# Staphylococcus aureus Phosphoenolpyruvate-protein phosphotransferase (SAOUHSC_01029)

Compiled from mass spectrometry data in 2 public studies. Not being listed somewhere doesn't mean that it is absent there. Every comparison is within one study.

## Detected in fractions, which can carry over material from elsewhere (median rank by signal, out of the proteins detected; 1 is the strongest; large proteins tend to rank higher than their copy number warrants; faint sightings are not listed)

cultured cells, cell surface | rank 200 of 750 (1 study)

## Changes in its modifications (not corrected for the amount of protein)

S198 phosphorylation (Q2FZH5): acidic pH 5.5 vs pH 7.4, wild type, in Staphylococcus aureus NCTC 8325 cells: 5.6x higher (n=4)
T189 phosphorylation (Q2FZH5): stp deletion vs wild type, in Staphylococcus aureus cultures exposed to acidic DMEM: 2.9x lower (n=4)